Title: ahr2 Aryl hydrocarbon receptor, Danio rerio [Q9YGV3]

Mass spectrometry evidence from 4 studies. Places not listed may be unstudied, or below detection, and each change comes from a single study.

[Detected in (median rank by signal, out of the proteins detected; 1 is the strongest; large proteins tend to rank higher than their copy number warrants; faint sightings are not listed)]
atrium; rank 2300 of 5300 (1 study)
ventricle; rank 2300 of 5000 (1 study)
PAC2 cells; rank 3100 of 6400 (1 study)
larval trunk; rank 3300 of 6800 (1 study)
embryo; rank 4500 of 7700 (1 study)

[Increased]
zebrafish PAC2 embryonic cell line cultured cells; day 28 (late stationary phase) vs day 4 (early exponential phase): 1.9x (n=3)
zebrafish PAC2 embryonic cell line cultured cells; day 18 (early stationary phase) vs day 7 (mid-exponential phase): 1.6x (n=3)